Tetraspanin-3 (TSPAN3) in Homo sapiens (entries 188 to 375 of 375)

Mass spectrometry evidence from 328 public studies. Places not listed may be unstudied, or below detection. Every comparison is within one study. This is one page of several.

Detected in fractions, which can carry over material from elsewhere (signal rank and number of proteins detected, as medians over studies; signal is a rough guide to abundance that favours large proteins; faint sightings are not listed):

IMR-90 cells, insoluble fraction	rank 260 of 7300 (1 study)
ARPE-19 cells, late endosomes	rank 160 of 2400 (1 study)
engineered vascular tissue, soluble extract	rank 330 of 8100 (1 study)
A549 cells, early endosomes (Homo sapiens with Influenza A virus)	rank 330 of 7400 (1 study)
ARPE-19 cells, extracellular vesicles	rank 190 of 1700 (1 study)
vascular smooth muscle cells, extracellular vesicles	rank 300 of 3900 (1 study)
NBL-S cells, plasma membrane	rank 340 of 4800 (1 study)
HEK293F cells, microsomes	rank 340 of 3500 (1 study)
HEK293 cells, mitochondria	rank 340 of 3400 (3 studies, 220 to 900)
HEK293T cells, extracellular vesicles	rank 270 of 2100 (3 studies, 260 to 760)
endothelial cells, extracellular vesicles	rank 210 of 1100 (1 study)
NLF cells, plasma membrane	rank 440 of 4300 (1 study)
SH-SY5Y cells, plasma membrane	rank 470 of 4600 (1 study)
foreskin fibroblasts, cytoplasm	rank 600 of 5900 (1 study)
T128 cells, cell surface	rank 410 of 2800 (1 study)
NB-EBC1 cells, plasma membrane	rank 560 of 5000 (1 study)
IMR-90 cells, lysosomes	rank 310 of 1300 (1 study)
MCF10A cells, extracellular vesicles	rank 280 of 1000 (1 study)
adipocytes, mitochondria	rank 400 of 2000 (1 study)
MDA-MB-231 cells, extracellular vesicles	rank 390 of 1800 (1 study)
myoblasts, membranes	rank 520 of 3000 (1 study)
breast fibroblasts, extracellular vesicles	rank 410 of 1900 (1 study)
lung, extracellular vesicles	rank 410 of 1800 (1 study)
ASC52telo cells, extracellular vesicles	rank 630 of 3700 (1 study)
COLO 205 cells, extracellular vesicles	rank 500 of 2100 (1 study)
MRC-5 cells, membranes	rank 580 of 2800 (1 study)
ARPE-19 cells, early endosomes	rank 560 of 2600 (1 study)
LAPC-4 cells, extracellular vesicles	rank 890 of 5600 (1 study)
SK-N-AS cells, plasma membrane	rank 850 of 4400 (1 study)
BxPC-3 cells, culture medium	rank 650 of 2600 (1 study)
HEK293T cells, microsomes	rank 1100 of 6400 (1 study)
HEK293T cells, mitochondria	rank 710 of 2900 (1 study)
K562 cells, lysosomes	rank 820 of 3700 (1 study)
NGP cells, plasma membrane	rank 1000 of 5500 (1 study)
MDA-MB-231 cells, membranes	rank 960 of 4300 (1 study)
HEK293T cells, REEP5-positive ER membrane vesicles	rank 910 of 3700 (1 study)
SK-N-BE(2)-C cells, plasma membrane	rank 1100 of 4900 (1 study)
neuroblastoma xenograft, plasma membrane	rank 1000 of 4300 (1 study)
rhabdomyosarcoma cells, membranes	rank 1100 of 4500 (1 study)
glioblastoma cells, mitochondria-associated membranes	rank 1700 of 7500 (1 study)

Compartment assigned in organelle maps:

Golgi apparatus, including endosome and lysosome	HCC827 cells, MCF7 cells, NCI-H322 cells, U251 cells
lysosome	Flp-In 293 cells, HEK293 cells, iNeurons
endoplasmic reticulum	SGBS adipocytes, A549 cells

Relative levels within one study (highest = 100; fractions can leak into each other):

BT-549 cells 100, HCC1569 cells 59, HCC1937 cells 51, HCC70 cells 50, down to MCF7 cells 31
CAL-51 cells 100, SUM149PT cells 96, MDA-MB-157 cells 62, T47D cells 61, down to MCF7 cells 42
BT-549 cells 100, MDA-MB-231 cells 64, HCC1937 cells 58, HCC1599 cells 56, down to MDA-MB-453 cells 36
foreskin fibroblasts 100, embryoid bodies 20, induced pluripotent stem cells 16
foreskin fibroblasts 100, embryonic stem cells 27, embryoid bodies 16
G-361 cells 100, SK-MEL-1 cells 77, SK-MEL-3 cells 68, SH-4 cells 37, down to RPMI-7951 cells 10
697 cells 100, COG-LL-402h cells 84, MHH-CALL-2 cells 77, COG-LL-355h cells 66, down to MOLT-14 cells 18
COR-L24 cells 100, TT cells 38, SU.86.86 cells 15, KYSE-270 cells 6
CAL-33 cells 100, HEK293T cells 73, SK-N-AS cells 35, Jurkat cells 26
Huh7 cells 100, PH5CH hepatocytes 71, HLE cells 47, Hep3B cells 39, down to HepG2 cells 13
A431 cells 100, LPS141 cells 79, SK-MEL-2 cells 71, SK-MEL-147 cells 66, down to Jurkat cells 10
PH5CH-LTm cells 100, PH5CM-LTb1 cells 90, Huh7 cells 69, PH5CH cells 49, down to HepG2 cells 9
astrocytes 100, GIN31 cells 84, GIN8 cells 84, GIN28 cells 39
GIN31 cells membranes 100, GIN8 cells membranes 91, astrocytes membranes 63, GIN28 cells membranes 26
fractions of HEK293T cells: microsomes 100, REEP5-positive ER membrane vesicles 94, whole 43
fractions of HEK293T cells: microsomes 100, SEC61b-positive ER membrane vesicles 78, whole 39
fractions of MDA-MB-231 cells: small extracellular vesicles 100, blebbisomes 49, motile vesicles 35, large extracellular vesicles 34

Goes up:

human A549 lung adenocarcinoma cells pre-treated with interferon alpha | RTCB knockout vs non-targeting control, both pre-treated with interferon alpha | quantified only in RTCB KO (n=4)
human A673 Ewing sarcoma cells | 3D culture vs 2D adherent culture, control shGFP cells | 1.6× (n=3)
extracellular vesicles isolated from human amniotic fluid | term vs second trimester gestation | 3.9× (n=6)
primary human brain astrocytes cultured from healthy cortical tissue | SARS-CoV-2 infection vs mock | 1.5× (n=3)
primary human brain astrocytes cultured from healthy cortical tissue | HIV-1 and SARS-CoV-2 co-infection vs mock | 2× (n=3)
differentiated epithelial cells of human colon organoids grown in vitro vs stem cells of human colon organoids grown in vitro | differentiated cells vs stem cells | 1.8× (n=3)
primary human coronary artery endothelial cells cultured for 7 days | 1% O2 vs 20% O2 for 7 days | quantified only in 1% O2 (n=5)
cultured human cells (FamC set) | Torin plus ATR inhibitor vs Torin alone | 2.3× (n=4)
cultured human cells (FamB set) | Torin vs DMSO | 1.6× (n=4)
cultured human cells (FamB set) | Torin plus ATR inhibitor vs Torin alone | 2.7× (n=4)
cultured human cells | STM METTL3 inhibitor vs DMSO | 3.2× (n=4)
human neocortex-derived neuroepithelial stem cell cultures | 30 days of differentiation vs undifferentiated stem cells | 2.6× (n=3)
human neocortex-derived neuroepithelial stem cell cultures | 60 days of differentiation vs undifferentiated stem cells | 4.4× (n=3)
human neocortex-derived neuroepithelial stem cell cultures | 90 days of differentiation vs undifferentiated stem cells | 4.6× (n=3)
human neocortex-derived neuroepithelial stem cell cultures | 120 days of differentiation vs undifferentiated stem cells | 2× (n=2)
human EW-1 Ewing sarcoma cells with doxycycline-inducible EWSR1-FLI1 shRNA | doxycycline-induced EWSR1-FLI1 knockdown vs untreated | 1.6× (n=3)
human Hap1 cells | chloroquine vs untreated | 3× (n=2)
human Hap1 cells | chloroquine vs untreated, both DDI2 knockout | 3× (n=2)
human HEK293T cells | chronic heat stress 39 °C for 1 day vs 37 °C, wild type | 1.9× (n=3)
extracellular vesicles from human HEK-293T cells | TSPAN3 overexpression vs CD63 overexpression | 59× (n=3)
human HT-1080 fibrosarcoma cells | RSL3 vs vehicle (DMSO) | 1.6× (n=3)
NP-40-soluble fraction of human IMR90 lung fibroblasts | replicative senescent vs proliferative, both ATP-supplemented | 1.6× (n=4)
human hiPSC-derived Ngn2-induced neurons vs human hiPSCs | Ngn2-induced neurons (18 days) vs hiPSCs | 1.8× (n=2)
human iPSC-derived NGN2-induced glutamatergic neurons | differentiation time point 10 vs time point 1 | 3.7× (n=2)
human iPSC-derived cells carrying doxycycline-inducible NGN2, cultured feeder-free | day 7 of neuronal induction vs undifferentiated iPSCs | 6.4× (n=3)
human iPSC-derived cells carrying doxycycline-inducible NGN2, cultured feeder-free | day 14 of neuronal induction vs undifferentiated iPSCs | 10× (n=3)
human induced pluripotent stem cells differentiated into keratinocytes in culture | day 17 of differentiation vs day 0 | 1.5× (n=5)
human KOLF2.1J iPSCs differentiated into neurons in culture | day 3 of neuronal differentiation vs undifferentiated iPSCs | 2.3× (n=5)
human KOLF2.1J iPSCs differentiated into neurons in culture | day 7 of neuronal differentiation vs undifferentiated iPSCs | 2.7× (n=5)
human KOLF2.1J iPSCs differentiated into neurons in culture | day 10 of neuronal differentiation vs undifferentiated iPSCs | 2.2× (n=5)
human KOLF2.1J iPSCs differentiated into neurons in culture | day 14 of neuronal differentiation vs undifferentiated iPSCs | 2.1× (n=5); this study has 2 more such comparisons
human jejunal enteroids derived from adult stem cells | basal-out suspension culture vs Matrigel culture, both in differentiation medium for 6 days | 2.6× (n=4)
human jejunal enteroids derived from adult stem cells | apical-out suspension culture vs Matrigel culture, both in differentiation medium for 6 days | 3.1× (n=4)
lysosomes isolated by Lyso-IP from human K562 CRISPRi cells (total lysosomal extract) | MYLIP knockdown vs non-targeting control | 2× (n=3)
iPSC-derived kidney organoids at day 25 of differentiation | hypoxia (1% O2, 48 h) then 5-day normoxic recovery vs normoxia at day 25 | 1.5× (n=4)
immortalized human KM155C25 skeletal muscle satellite cells | differentiation day 1 (24 h) vs proliferating myoblasts (day -1) | 1.3× (n=3)
immortalized human KM155C25 skeletal muscle satellite cells | differentiation day 2 (48 h) vs proliferating myoblasts (day -1) | 1.3× (n=3)
immortalized human KM155C25 skeletal muscle satellite cells | differentiation day 3 (72 h) vs proliferating myoblasts (day -1) | 1.7× (n=3)
immortalized human KM155C25 skeletal muscle satellite cells | differentiation day 4 (96 h) vs proliferating myoblasts (day -1) | 1.6× (n=3)
human LM3 hepatocellular carcinoma cells | MALAT1 knockdown vs negative control | quantified only in MALAT1 knockdown (n=3)
human MDA-MB-231 breast cancer cells | palbociclib (7 days) vs DMSO, in serum-containing medium | 2.7× (n=2)
human MDA-MB-231 breast cancer cells | palbociclib (7 days) vs DMSO, serum-free medium for the last 24 h | 3.2× (n=3)
serum-free culture medium of human MDA-MB-231 breast cancer cells | palbociclib (7 days) vs DMSO | 2.3× (n=3)
human MIA PaCa-2 pancreatic cancer cells | JPH203 plus MK-2206 vs JPH203 alone | 1.4× (n=3)
human NB1 neuroblastoma cells | ALKAL2 with lorlatinib vs ALKAL2 alone, 24 h | 1.4× (n=2)
human OCI-Ly18 diffuse large B cell lymphoma cells | DOT1L inhibitor plus EZH2 inhibitor vs DMSO | 1.7× (n=4)
human OCI-Ly7 diffuse large B cell lymphoma cells | EZH2 inhibitor vs DMSO | 2.2× (n=4)
human PANC-1 pancreatic cancer cells | RMC-7977 (24 h) vs DMSO | 1.6× (n=3)
human PANC-1 pancreatic cancer cells | RMC-7977 (168 h) vs DMSO | 2.9× (n=3)
laser-microdissected cells from formalin-fixed prostate tissue of a patient with signet ring cell carcinoma | signet ring carcinoma cells vs non-cancerous epithelial cells | 3.4× (n=3)
in vitro differentiated human SGBS adipocytes | 10 µM TBBPA vs DMSO (4 days) | 1.9× (n=4)
in vitro differentiated human SGBS adipocytes | 10 µM TBBPS vs DMSO (4 days) | 2.1× (n=4)
in vitro differentiated human SGBS adipocytes | 10 µM TCBPA vs DMSO (4 days) | 1.8× (n=4)
in vitro differentiated human SGBS adipocytes | 10 µM TBBPA vs DMSO (8 days) | 1.8× (n=4); this study has 3 more such comparisons
human SH-SY5Y neuroblastoma cells | differentiated vs undifferentiated, wild type | 2.7× (n=3)
human SW620 colorectal adenocarcinoma cells vs human SW480 colorectal adenocarcinoma cells | SW620 vs SW480 cells | 1.4× (n=3)
human naive pluripotent stem cells differentiated in 2D culture toward trophectoderm | 2% DMSO vs N2B27 medium without DMSO | 1.9×
human U251 glioblastoma cells | 10 µM L41 (72 h) vs untreated | 1.6× (n=3)
human umbilical vein endothelial cells (HUVEC) cultured under flow or static conditions | laminar shear stress vs static | 1.8× (n=4)
human umbilical vein endothelial cells (HUVEC) cultured under flow or static conditions | oscillatory shear stress vs static | 1.5× (n=4)

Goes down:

human A375 melanoma cells | riboflavin-deficient vs 1 µM riboflavin medium, 144 h | 2× (n=5)
human A549-ACE2 cells | SARS-CoV-2 infection (24 h) vs uninfected | 1.4× (n=2)
cultured human brain endothelial cells | interferon gamma vs untreated | 1.6× (n=3)
surgically resected breast tissue from patients with triple-negative breast cancer | triple-negative breast tumor vs matched adjacent non-tumor tissue | 2.2× (n=9)
human Calu-3 cells | SARS-CoV-2 infection (24 h) vs mock | 2.3× (n=3)
embryoid bodies differentiated from human HS980 embryonic stem cells vs human HS980 embryonic stem cells | embryoid body differentiation vs undifferentiated stem cells | 1.7× (n=3)
human HCCLM3 hepatocellular carcinoma cells | TGFB1 (10 ng/mL, 48 h) vs untreated | 1.5× (n=3)
human HCT116 cells with auxin-inducible degron-tagged UPF1 | auxin-induced UPF1 depletion (12 h) vs DMSO | 1.7× (n=3)
human HCT116 cells with auxin-inducible degron-tagged UPF1 | auxin-induced UPF1 depletion (24 h) vs DMSO | 2.1× (n=4)
human HEK293 Flp-In T-REx cells | ATP5MG-tFT vs ILE-Deg-tFT expression | quantified only in ILE-Deg-tFT (n=4)
mitochondria isolated from human HEK293 cells | GTPBP8 knockout vs wild type | 3.8× (n=3)
human HEK293 cells | BI03058451 (1 µM, 24 h) vs DMSO | 1.8× (n=3)
human HEK293 cells | cycloheximide (100 µg/ml, 24 h) vs DMSO | 1.6× (n=3)
human HEK293 cells | CC-885 (1 µM, 24 h) vs DMSO | 1.7× (n=3)
human HEK293 cells | COX6B1 knockout vs wild type | 1.6× (n=3)
extracellular vesicles from human HEK-293T cells | TSPAN2 overexpression vs CD63 overexpression | 5.9× (n=3)
mitochondria isolated from human HEK293T cells | CRISTA (SMIM26) knockout vs scramble control | 2.4× (n=4)
human HEK293T cells | DMAC1 knockout vs wild type | 2.2× (n=3)
human HEK293T cells | NDUFA8 knockout vs wild type | 1.5× (n=3)
human HEK293T cells | NDUFAF4 knockout vs wild type | 1.7× (n=3)
human HEK293T cells | NDUFB3 knockout vs wild type | 1.7× (n=3)
human HEK293T cells | TIMMDC1 knockout vs wild type | 2.3× (n=3)
lysosomes purified from human HEK293T cells | LYSET knockout vs wild type | 1.9× (n=3)
human HEK293T cells | MARCHF6 knockout vs non-targeting control | 1.4× (n=3)
human HL-60 acute myeloid leukemia cells | venetoclax-azacitidine resistant subline vs parental | 1.8× (n=4)
human HT-1080 fibrosarcoma cells | elesclomol with CuCl2 vs vehicle (DMSO) | 1.4× (n=3)
human induced pluripotent stem cells differentiated into keratinocytes in culture | passage 0 vs day 17 of differentiation | 1.7× (n=5)
human K029A melanoma cells | chronic BRAF-inhibitor resistant vs parental, both DMSO-treated | 1.5× (n=3)
human monocyte-derived M1 macrophages (M-CSF differentiated, then LPS and IFN-γ for 2 days) | extracellular ORF8 (48 h) vs mock | 2.5× (n=3)
human NCI-H510 small cell lung cancer cells with doxycycline-inducible ONECUT2 | ONECUT2 induction with doxycycline vs uninduced | 1.9× (n=4)
human RD embryonal rhabdomyosarcoma cells | STAU1 knockdown vs control | 1.6× (n=3)
human induced pluripotent stem cell-derived retinal pigment epithelium monolayers | 48 h after enzymatic dissociation vs undissociated monolayer | 1.8× (n=3)
human SH-SY5Y neuroblastoma cells | retinoic acid then retinoic acid plus TPA in 10% FBS for 6 days vs undifferentiated | 4.2× (n=3)
human SH-SY5Y neuroblastoma cells | retinoic acid then retinoic acid plus TPA in 3% FBS for 6 days vs undifferentiated | 2.4× (n=3)
human SK-MEL-2 melanoma cells | CDS2 knockout vs control sgRNA | 1.6× (n=4)

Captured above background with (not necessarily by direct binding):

neutravidin pull-downs of clicked probe-labeled proteins from human epithelial cancer cells | x-alk-IAA probe with UV vs DMSO vehicle | 4.1× (n=4)
human 293T cells | organic solvent extraction followed by Ti4+-IMAC capture vs total cell lysate | quantified only in Ti4+-IMAC capture (n=3)
lysosome immunoprecipitations from human 293T cells expressing tagged TMEM192 | TMEM192-3xHA vs TMEM192-2xFLAG IP, in TECPR2 mutant cells | 14× (n=4)
NeutrAvidin pull-downs of clicked lipid-probe-labelled proteins from human HEK293T cells | YnPal probe vs palmitic acid control | 25× (n=2)
Virotrap particle anti-FLAG pull-downs from human HEK293T cells | UBXN6 full-length pull-down vs eDHFR control | quantified only in UBXN6 full-length (n=3)
acyl-biotin exchange pull-downs from human HEK293T cells | with hydroxylamine vs without hydroxylamine | 13× (n=2)
click chemistry streptavidin pull-downs (hydroxylamine eluted) from human HEK293T cells | alk-16 labelling vs DMSO, both hydroxylamine eluted | quantified only in alk-16 (n=3)
streptavidin pull-downs of APEX2-biotinylated proteins from human HEK293T cells | endosome APEX2 (2xFYVE) vs cytosolic APEX2 (NES) | 3.9× (n=3)
streptavidin pull-downs of APEX2-biotinylated proteins from human HEK293T cells | lysosomal APEX2 (LAMP1) vs cytosolic APEX2 (NES) | 17× (n=3)
streptavidin pull-downs of APEX2-biotinylated proteins from human HEK293T cells | late endosome/lysosome APEX2 (LAMTOR1) vs cytosolic APEX2 (NES) | 30× (n=3)
streptavidin pull-downs of newly synthesized extracellular matrix proteins from human NCI-H358 lung carcinoma cell tumoroids | Ac4GalNAz-labelled pull-down vs vehicle (DMSO) pull-down | 3.1× (n=4)

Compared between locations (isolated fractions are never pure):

Homo sapiens | embryonal carcinoma cells vs foreskin fibroblasts | quantified only in Fibroblasts (n=3)
Homo sapiens A549 cells | late vs early endosomes, infected without amphotericin B | 16× higher (n=3)
Homo sapiens | embryonic stem cells vs foreskin fibroblasts | quantified only in Fibroblasts (n=3)
laser-microdissected epithelial cells from human fallopian tube lesions and high-grade serous carcinoma | FOXJ1-positive vs FOXJ1-negative epithelium | 1.5× higher (n=25)
Homo sapiens | fibroblasts vs iPSCs | 6.3× higher (n=3)
Homo sapiens | foreskin fibroblasts vs HS980 embryonic stem cells | 3.7× higher (n=3)
Homo sapiens foreskin fibroblasts | nuclear vs cytoplasmic fraction, mock-infected | 3× lower (n=3)
Homo sapiens | immortalized HCMEC/D3 cells vs primary HBMVEC | 1.5× lower (n=3)
Homo sapiens HEK293F cells | nuclear fraction vs cytoplasmic fraction | quantified only in cytoplasm input (n=4)
human HEK293T cells expressing cleavable epitope-tagged REEP5 | microsomes vs cell lysate | 2.2× higher (n=3)
human HEK293T cells expressing cleavable epitope-tagged SEC61b | microsomes vs cell lysate | 2.2× higher (n=3)
Homo sapiens | hepatic stellate cells vs hepatocytes | quantified only in Stellate cells (n=3)
Homo sapiens | HepG2 cells vs PH5CH hepatocytes | 5.4× lower (n=3)
Homo sapiens | HLE cells vs PH5CH hepatocytes | 1.5× lower (n=3)
extracellular vesicles from human MDA-MB-231 breast cancer cells | MoVes vs small EVs | 2.7× lower (n=3)
serum-free conditioned medium of human MRC5 lung fibroblasts | extracellular vesicle fraction vs soluble factor fraction | quantified only in EV fraction (n=5)
human neural stem cells | nucleus vs whole cell input | 1.7× lower (n=4)
human neural stem cells | nucleus vs cytosol | 1.6× lower (n=4)
Homo sapiens | islets vs exocrine tissue, non-pregnant | 1.8× higher (n=6)
Homo sapiens | whole adipose tissue vs stromal vascular fraction | 1.5× higher (n=7)

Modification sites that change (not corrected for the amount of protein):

Y252 phosphorylation (O60637): human SW620 colorectal carcinoma cells | regorafenib, selumetinib, vemurafenib and GDC-0994 combination vs vehicle | 1.6× higher (n=2)
Y252 phosphotyrosine (O60637): orthotopic xenograft tumours of human HPAF-II pancreatic cancer cells in NSG mice | ETC-159 (56 h) vs vehicle | 1.7× higher (n=5)